Title: Polar metabolites in uninfected Prochlorococcus marinus MED4 cultures at 12 hours (HILIC LC-MS, positive mode)

Non-axenic Prochlorococcus MED4 cultures, including their associated heterotrophic bacteria, were grown without virus and filtered at 12 hours. Extracts were run on a targeted HILIC panel of amino acids, nucleobases, osmolytes and sulfur compounds. Glucosylglycerol is a compatible solute that helps marine cyanobacteria balance osmotic pressure.

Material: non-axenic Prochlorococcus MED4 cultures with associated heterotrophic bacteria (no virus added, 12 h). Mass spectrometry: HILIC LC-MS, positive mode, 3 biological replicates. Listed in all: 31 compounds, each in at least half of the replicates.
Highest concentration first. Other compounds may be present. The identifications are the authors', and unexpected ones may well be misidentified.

rank,molecule
1,Glutamic acid
2,Aspartic acid
3,Glutamine
4,Hypotaurine
5,Alanine
6,2-O-alpha-D-Glucosylglycerol
7,Serine
8,Glutathione disulfide
9,Threonine
10,Asparagine
11,Adenosine
12,Isoleucine
13,Histidine
14,Cytosine
15,Betaine
16,Guanine
17,Tyrosine
18,Adenine
19,Guanosine
20,Ophthalmic acid
21,Homoserine
22,Cytidine
23,Methionine sulfoxide
24,Deoxyadenosine
25,Creatine
26,N6-Acetyllysine
27,Dimethylsulfoniopropionate
28,Proline betaine
29,(3-Carboxypropyl)trimethylammonium
30,Betonicine
31,Arsenobetaine

Glutamate, the central nitrogen carrier, dominates, followed by aspartate and glutamine. Hypotaurine and the osmolyte glucosylglycerol are also among the most abundant compounds. Trace compounds such as arsenobetaine or dimethylsulfoniopropionate may come from the associated bacteria or seawater medium rather than from Prochlorococcus itself.